edd, phosphogluconate dehydratase in Mycolicibacterium smegmatis

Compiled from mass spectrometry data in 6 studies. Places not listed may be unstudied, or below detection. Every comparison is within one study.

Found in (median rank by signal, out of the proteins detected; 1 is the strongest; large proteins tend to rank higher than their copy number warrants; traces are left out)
  cultured cells | #1200 of 2800 (5 studies, 630 to 1400)

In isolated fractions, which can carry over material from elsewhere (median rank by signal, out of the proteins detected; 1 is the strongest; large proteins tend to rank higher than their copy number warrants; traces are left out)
  cultured cells, soluble fraction | #390 of 1600 (1 study)

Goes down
  Mycolicibacterium smegmatis MC2 155 cultures grown in 7H9 medium | heat shock 45 °C for 3 h vs 37 °C, wild type | 2.7x (n=3)